Title: Mus musculus Shtn1 – Shootin-1

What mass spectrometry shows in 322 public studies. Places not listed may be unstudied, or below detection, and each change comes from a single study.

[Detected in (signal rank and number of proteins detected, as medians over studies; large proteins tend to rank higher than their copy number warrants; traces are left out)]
- MutuDC cells  #360 of 6400 (1 study)
- cortical neurons (Mus musculus with West Nile virus)  #460 of 4800 (1 study)
- osteoclasts  #410 of 3400 (1 study)
- alveolar macrophages  #490 of 4000 (1 study)
- primary neurons  #940 of 9200 (1 study)
- colon epithelial cells  #900 of 6800 (3 studies, 640 to 1000)
- small cell lung cancer cells  #840 of 5700 (1 study)
- pancreas  #960 of 7400 (2 studies, 140 to 1800)
- immortalized bone marrow-derived macrophages  #800 of 3900 (4 studies, 720 to 1500)
- kidney medullary cells  #830 of 4200 (1 study)
- Hoxb8-derived macrophages  #950 of 5100 (2 studies, 680 to 1200)
- orthotopic ovarian tumor  #410 of 930 (1 study)
- cortical neurons  #1000 of 5500 (7 studies, 140 to 1200)
- mini-oocytes  #1100 of 6000 (1 study)
- LM3 cells  #1100 of 5800 (1 study)
- bone marrow-derived macrophages  #1000 of 5100 (11 studies, middle half 800 to 1400)
- immortalized macrophages  #850 of 3400 (2 studies, 350 to 1400)
- pancreatic cancer organoids  #1100 of 5100 (1 study)
- peritoneal exudate cells  #1100 of 4700 (1 study)
- BV-2 cells  #1200 of 6000 (5 studies, 900 to 1500)
- AML12 cells  #1000 of 4100 (3 studies, 990 to 1400)
- colonic mucus  #620 of 1500 (1 study)
- bone marrow-derived dendritic cells  #870 of 2900 (2 studies, 780 to 960)
- lung adenocarcinoma cells  #1200 of 5500 (1 study)
- paw skin  #1400 of 6900 (2 studies, 770 to 2000)
- bone marrow-derived dendritic cells (Mus musculus with Murine coronavirus)  #860 of 2600 (1 study)
- RAW264.7 cells (Mus musculus with Streptococcus suis)  #910 of 2800 (1 study)
- inhibitory forebrain neurons  #1000 of 3800 (1 study)
- hippocampal neurons  #1500 of 7300 (2 studies)
- peritoneal mast cells  #1200 of 4700 (1 study)
- cultured hippocampal neurons  #1200 of 4400 (1 study)
- RAW264.7 cells  #1200 of 4900 (5 studies, 640 to 1900)
- colon (Mus musculus with Citrobacter rodentium)  #1300 of 4700 (1 study)
- peritoneal macrophages  #1600 of 6800 (1 study)
- mammary tumor cells  #990 of 2700 (1 study)
- NSC-34 cells  #1500 of 6300 (1 study)
- Paneth cells (Mus musculus with Salmonella enterica)  #1300 of 4600 (1 study)
- intestinal organoids  #1400 of 4600 (3 studies, 780 to 2000)
- Paneth cells  #1400 of 4600 (1 study)
- abscess interface (Mus musculus with Staphylococcus aureus)  #990 of 2200 (1 study)
- IMG microglial cells  #1900 of 7700 (2 studies, 1600 to 2200)
- cortical cultures (Mus musculus with Human alphaherpesvirus 1)  #1400 of 4100 (1 study)
- Hepa 1-6 cells  #1900 of 7800 (1 study)
- type II pneumocytes  #860 of 1600 (1 study)
- cortical cultures  #1400 of 4200 (1 study)
- embryonic cerebral cortex  #1700 of 6200 (2 studies, 1600 to 1800)
- macrophages  #1600 of 5500 (2 studies, 960 to 2300)
- intestine  #1900 of 7600 (3 studies, 660 to 2600)
- iKras PDAC cells  #1600 of 5100 (1 study)
- podocytes  #2000 of 7400 (1 study)
- N9 microglia  #1800 of 6300 (1 study)
- primary hepatocytes  #1600 of 4900 (2 studies, 1400 to 1900)
- colon epithelium (Mus musculus with Citrobacter rodentium)  #1900 of 6300 (1 study)
- mIMCD-3 cells  #1700 of 5100 (2 studies, 1500 to 1900)
- J774A.1 cells  #1900 of 5900 (1 study)
- MH22a cells  #1900 of 6300 (1 study)
- jejunum  #1800 of 5400 (3 studies, 1400 to 3000)
- gonadal white adipocytes  #2100 of 7600 (1 study)
- intestinal crypts  #1500 of 3800 (2 studies, 1300 to 1700)
- bone marrow-derived macrophages (Mus musculus with Mycobacterium avium)  #1100 of 2100 (1 study)
- neuroblastoma tumor  #2200 of 8200 (2 studies, 1600 to 2900)
- large intestine  #2100 of 7300 (1 study)
- testis  #2000 of 6600 (6 studies, 1100 to 3500)
- spinal cord macrophages  #2300 of 8400 (1 study)
- colon  #2300 of 8200 (4 studies, 2000 to 3000)
- liver-recruited macrophages  #1700 of 4600 (1 study)
- hepatoma cells  #2400 of 8600 (1 study)
- reprogrammed hepatocytes  #1600 of 3800 (1 study)
- hepatocytes  #1900 of 5300 (4 studies, 1200 to 3500)
- pancreatic cancer cells  #2200 of 7100 (1 study)
- full-grown oocytes  #1700 of 4200 (1 study)
- small intestine  #2000 of 6000 (2 studies, 1500 to 2600)
- distal colon  #2100 of 6000 (1 study)
- proximal colon  #2100 of 5900 (1 study)
- ileum  #2200 of 6100 (1 study)
- liver  #2000 of 5200 (66 studies, middle half 1300 to 2600)
- cortico-hippocampal neurons  #1800 of 3800 (1 study)
- renal proximal tubule cells  #1300 of 2000 (1 study)
- pancreatic islets  #2400 of 7200 (4 studies, 1800 to 2900)
- cultured microglia  #2400 of 7000 (1 study)
- spleen  #2600 of 8100 (7 studies, 1500 to 3900)
- lung tumor  #2100 of 5000 (2 studies, 1100 to 3100)
- cecum  #1900 of 4200 (1 study)
- submandibular gland  #1900 of 3900 (1 study)
- sciatic nerve  #2500 of 6700 (4 studies, 2200 to 3100)
- small intestine epithelium  #2000 of 4200 (2 studies, 1300 to 2800)
- BMA3.1A7 cells  #2300 of 5500 (1 study)
- forebrain  #2700 of 7600 (1 study)
- lung  #2500 of 6300 (15 studies, middle half 2000 to 3000)
- kidney abscess (Mus musculus with Staphylococcus aureus)  #1500 of 2100 (1 study)
- preosteoclasts  #2400 of 5600 (1 study)
- mixed forebrain culture  #1800 of 3300 (1 study)
- Th2 cells  #2700 of 7200 (2 studies, 2100 to 3400)
- splenic red pulp macrophages  #2600 of 6400 (1 study)
- lymph node T cells  #2800 of 7000 (1 study)
- sublingual gland  #2100 of 3900 (1 study)
- blastocyst  #2500 of 5200 (2 studies, 1400 to 3500)
- midbrain  #2400 of 5100 (1 study)
- late 2-cell embryo  #2500 of 5200 (2 studies, 1900 to 3100)
- thalamus  #3300 of 8800 (1 study)
- stomach  #3100 of 7700 (3 studies, 2200 to 3400)
- epididymal white adipose tissue  #2400 of 4800 (3 studies, 1800 to 3900)
- dorsal root ganglion  #3100 of 7600 (2 studies, 2300 to 3900)
- alveolar type 2 cells  #2200 of 3700 (1 study)
- Y1 cells  #2100 of 3400 (1 study)
- brown adipose tissue  #2900 of 6000 (5 studies, 2000 to 2900)
- striatum  #3200 of 7200 (4 studies, 2600 to 4100)
- brain  #2900 of 6100 (19 studies, middle half 1700 to 3700)
- MII oocytes  #2700 of 5200 (2 studies, 2200 to 3200)
- cytotoxic T cells  #2900 of 6000 (1 study)
- late 1-cell embryo  #2800 of 5200 (2 studies, 2200 to 3400)
- intestinal epithelial cells  #3300 of 7300 (1 study)
- hypothalamus  #3200 of 6300 (5 studies, 1900 to 4900)
- oocytes  #2400 of 3600 (3 studies, 790 to 2700)
- visceral adipose tissue  #3200 of 6300 (2 studies, 2200 to 4200)
- pancreatic epithelial cells  #3000 of 5400 (1 study)
- somites  #3600 of 7800 (1 study)
- hippocampus  #3300 of 6000 (13 studies, middle half 2100 to 3600)
- ovary  #3500 of 6900 (2 studies, 3100 to 3900)
- anterior presomitic mesoderm  #3800 of 7800 (1 study)
- cerebral cortex  #3500 of 6800 (7 studies, 860 to 4800)
- posterior presomitic mesoderm  #3800 of 7800 (1 study)
- retina  #3500 of 6800 (2 studies, 3200 to 3900)
- kidney tubules  #3400 of 6100 (2 studies, 3000 to 3600)
- Neuro-2a cells  #3700 of 7200 (2 studies, 3500 to 3900)
- diaphragm  #3400 of 6100 (1 study)
- gonadal adipose tissue  #3500 of 6400 (1 study)
- kidney  #3600 of 6700 (8 studies, middle half 2600 to 4400)
- subcutaneous adipose tissue  #3500 of 6200 (2 studies, 1900 to 5100)
- embryonic fibroblasts  #3400 of 5600 (4 studies, 2000 to 5700)
- lung fibroblasts  #3900 of 7100 (1 study)
- adipose tissue  #3700 of 6500 (1 study)
- embryo head  #4000 of 7400 (1 study)
- cortical astrocytes  #3800 of 6500 (1 study)
- nucleus accumbens  #3500 of 5400 (1 study)
- neocortex  #3600 of 5100 (1 study)
- brain endothelial cells  #4300 of 7200 (1 study)
- astrocytes  #3700 of 5500 (1 study)
- thymus  #4600 of 8000 (1 study)
- subcutaneous white adipose tissue  #4300 of 7100 (2 studies, 3300 to 5400)
- MIN6 cells  #4800 of 8300 (1 study)
- spermatogonia  #4800 of 7300 (1 study)

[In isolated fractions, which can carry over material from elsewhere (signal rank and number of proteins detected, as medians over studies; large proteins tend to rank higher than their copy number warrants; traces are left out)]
- MH-S cells, extracellular vesicles  #160 of 4300 (1 study)
- liver, post-nuclear supernatant  #670 of 3800 (1 study)
- iKras PDAC cells, OOPS organic phase  #630 of 2600 (1 study)
- frontal cortex, synaptosomes  #750 of 3100 (1 study)
- brain microvessels, microvascular fragments  #1400 of 9100 (1 study)
- cortical neuron neurites, neurites  #1100 of 4500 (1 study)
- gonadal white adipocytes, culture medium  #1600 of 6900 (1 study)
- bone marrow, cytoplasm  #2000 of 7300 (1 study)

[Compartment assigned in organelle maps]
- actin-binding proteins  cortical neurons
- cytoplasm  liver

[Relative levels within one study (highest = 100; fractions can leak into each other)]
- BV-2 cells 100, cultured microglia 26, microglia 1
- cerebral cortex 100, hippocampus 94, cerebellum 43
- liver 100, kidney 50, brain 42
- liver 100, small intestine 85, large intestine 59, stomach 57, down to bone marrow 17
- paw skin 100, sciatic nerve 22, dorsal spinal cord 13, dorsal root ganglion 5
- olfactory bulb 100, striatum 87, tectum 82, septum 80, down to cerebellum 44
- fractions of 4T1 cells: large extracellular vesicles 100, 2800 g pellet 65, motile vesicles 63, blebbisomes 50, down to small extracellular vesicles 35

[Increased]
- splenic CD23+ B cells from mice, purified and stimulated in vitro; TLR9 ligand added vs none, in wild-type B cells stimulated with anti-IgM and anti-CD40: 2.1x (n=4)
- splenic CD23+ B cells from mice, purified and stimulated in vitro; TLR9 ligand added vs none, in Rock1 knockout B cells stimulated with anti-IgM and anti-CD40: 1.8x (n=4)
- tibial bone marrow of adult male C57BL/6JCrl mice; adenine-induced chronic kidney disease vs control diet, both vehicle-treated: 1.7x (n=5)
- cytoplasmic fraction of bone marrow cells from INR leukemic mice co-cultured with bone marrow endothelial cells; Compound 27 Elovl1 inhibitor (5 days) vs vehicle: 4.8x (n=3)
- brown adipose tissue of mice; Emc3 knockout vs floxed control: 2.1x (n=3)
- primary CD4+ T cells from mice transduced with a Foxk1 vector vs primary CD4+ T cells from mice transduced with an empty vector; FOXK1 overexpression vs empty vector, both activated with CD3/CD28 for 24 h: 1.5x (n=4)
- primary CD4+ T cells from mice transduced with a Foxk1 vector vs primary CD4+ T cells from mice transduced with an empty vector; FOXK1 overexpression vs empty vector, both activated with CD3/CD28 for 48 h: 1.5x (n=4)
- medium conditioned for 24 h by gonadal white adipose tissue adipocytes from high-fat-diet-fed mice; medium from Atg7 knockout adipocytes vs medium from wild type adipocytes, both on high-fat diet: 2x (n=4)
- intestinal epithelial cells isolated from the colon of mice; wild-type Citrobacter rodentium infection vs uninfected: 1.3x (n=2)
- livers of 5-week-old HyD-LIR flox/flox mice; hepatocyte-specific HyD-LIR-Venus expression (Alb-Cre) vs HyD-LIR flox/flox control without Cre: 2.2x
- liver of C57BL/6N-background mice; Apc/Smad4 intestinal cancer cachexia vs wild-type littermates, males: 1.4x (n=2)
- livers of adult female mice after 24 h fasting; hepatocyte Tsc1 knockout with RagA GTP vs wild type: 1.5x (n=4)
- cytoplasmic fraction of livers from 3-month-old C57BL/6 mice; hepatocyte-specific Atg7 knockout vs control: 2.2x
- cytoplasmic fraction of livers from 3-month-old C57BL/6 mice; hepatocyte Atg7 knockout with p62 S351A vs control: 2x
- cytoplasmic fraction of livers from 3-month-old C57BL/6 mice; hepatocyte Atg7 knockout with p62 T352A vs control: 1.9x
- mouse macrophages in culture; Neisseria OMVs (50 µg/mL, 24 h) vs PBS: 1.6x (n=3)
- oocyte-like cells (mini-oocytes) induced in culture from mouse embryonic stem cells vs fully grown oocytes collected from ovaries of mice; 4F mini-oocytes (day 21) vs in vivo fully grown oocytes: 2.3x (n=3)
- neocortex lysate of CD-1 mice; E15.5 vs E14: 7x (n=3)
- spleen of C57BL/6J mice; 4 weeks vs 1 week of age: 3.1x (n=10)
- testis of 11-month-old male mice; human aromatase overexpression (AROM+) vs wild type: 1.6x (n=3)

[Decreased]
- brain of C57BL/6J mice; 4 weeks vs 1 week of age: 9.4x (n=9)
- EpCAM+ colonic epithelial cells sorted from distal colon of C57BL/6 mice; wild-type C. rodentium-attached cells (6 dpi) vs uninfected: 2.3x (n=3)
- EpCAM+ colonic epithelial cells sorted from distal colon of C57BL/6 mice; CRM12 C. rodentium-attached cells (6 dpi) vs uninfected: 2.3x (n=3)
- EpCAM+ colonic epithelial cells sorted from distal colon of C57BL/6 mice; C. rodentium-attached vs non-attached cells, wild-type infection at 6 dpi: 2.2x (n=3)
- EpCAM+ colonic epithelial cells sorted from distal colon of C57BL/6 mice; C. rodentium-attached vs non-attached cells, CRM12 infection at 6 dpi: 2.2x (n=3)
- mouse embryonic fibroblasts and early iPSC colonies during reprogramming with Yamanaka factors; CYLD-deficient vs wild-type, day 3 of reprogramming: 3.5x (n=3)
- mouse embryonic fibroblasts and early iPSC colonies during reprogramming with Yamanaka factors; CYLD-deficient vs wild-type, day 4 of reprogramming: 3.9x (n=3)
- oocytes isolated from mouse ovaries; postnatal day 15 vs day 10: 2.5x (n=6)
- primary hepatocytes isolated from liver of adult male C57BL/6NTac mice and 2D-cultured vs liver of adult male C57BL/6NTac mice; 24 h 2D culture of primary hepatocytes vs whole liver: 2x (n=8)

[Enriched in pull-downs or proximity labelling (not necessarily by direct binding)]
- streptavidin pull-downs from brainstem of adult mice; TH-Cre;Rosa26-TurboID biotinylated-protein pull-down vs wild-type without TurboID: quantified only in TurboID mice (n=3)
- streptavidin pull-downs from mouse MuTuDC dendritic cells expressing TurboID-IRAP; biotin added vs no biotin, after yeast cell uptake: 3.2x (n=4)
- streptavidin pull-downs from somatosensory cortex of Tlx3-Cre mice (layer 5 IT neurons); PSD-targeted TurboID vs no TurboID: quantified only in Tlx3 PSD (n=2)

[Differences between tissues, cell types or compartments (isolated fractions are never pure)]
- extracellular vesicles from mouse 4T1 breast cancer cells; MoVes vs small EVs: 2x higher (n=3)
- extracellular vesicles from mouse 4T1 breast cancer cells; MoVes vs large EVs: 1.8x lower (n=3)
- Mus musculus; brain capillary fraction vs whole brain lysate: quantified only in whole brain (n=4)
- Mus musculus; cerebellum vs frontal cortex: 1.6x lower (n=8)
- Mus musculus; GFP-positive interneurons vs GFP-negative cells, both sham: 9.6x higher (n=6)
- Mus musculus; distal vs proximal colon epithelium: 1.9x lower (n=4)
- Mus musculus; dorsal spinal cord vs dorsal root ganglia: 2.9x higher (n=6)
- Mus musculus; cranial vs spinal motor neurons, both untreated at 0 h: 2.4x higher (n=2)
- Mus musculus nuclear extract; kidney vs liver, ZT4: 1.9x lower (n=3)
- Mus musculus nuclear extract; kidney vs liver, ZT7: 2.1x lower (n=3)
- Mus musculus nuclear extract; kidney vs liver, ZT10: 2.8x lower (n=3)
- Mus musculus; liver vs brain: 2.4x higher (n=2)
- Mus musculus; lung vs kidney: quantified only in lung (n=3)
- Mus musculus nuclear extract; lung vs liver, ZT10: 1.7x lower (n=3)
- Mus musculus; pDC vs cDC1: 18x lower (n=4)
- Mus musculus; pDC vs cDC2: 4.1x lower (n=4)

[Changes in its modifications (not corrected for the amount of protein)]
- S101 phosphorylation (Q8K2Q9): mouse NMuMG mammary epithelial cells stably expressing the indicated construct; Fgfr2 lacking exon 18 overexpression vs GFP: quantified only in GFP control (n=4)
- S249 phosphorylation (Q8K2Q9): mouse NMuMG mammary epithelial cells stably expressing the indicated construct; full-length Fgfr2 overexpression vs GFP: 2.4x lower (n=4)
- S249 phosphorylation (Q8K2Q9): mouse NMuMG mammary epithelial cells stably expressing the indicated construct; Fgfr2 lacking exon 18 overexpression vs GFP: quantified only in GFP control (n=4)
- S249 phosphorylation (Q8K2Q9): mouse NMuMG mammary epithelial cells stably expressing the indicated construct; Fgfr2 lacking exon 18 vs full-length Fgfr2: quantified only in Fgfr2-FL (n=4)
- S381 phosphorylation (Q8K2Q9): isolated pancreatic islets of mice; norepinephrine (30 min) vs untreated: 1.3x lower (n=3)
- S438 phosphorylation (Q8K2Q9): cultured hippocampal neurons from mouse embryos (DIV21); high KCl (56 mM, 5 min) vs low KCl (5.6 mM, 5 min): 2.1x higher (n=4)
- S494 phosphorylation (Q8K2Q9): mouse mammary tumour cells with a conditional p38a (Mapk14) allele, SILAC-labelled cultures, phosphopeptide-enriched; p38a deletion (4-hydroxytamoxifen) vs ethanol vehicle: 3.7x higher (n=7)
- S506 phosphorylation (Q8K2Q9): ULK1/ULK2 double knockout mouse embryonic fibroblasts; human ULK1 re-expression vs vector control, both starved in HBSS: 1.9x higher (n=5)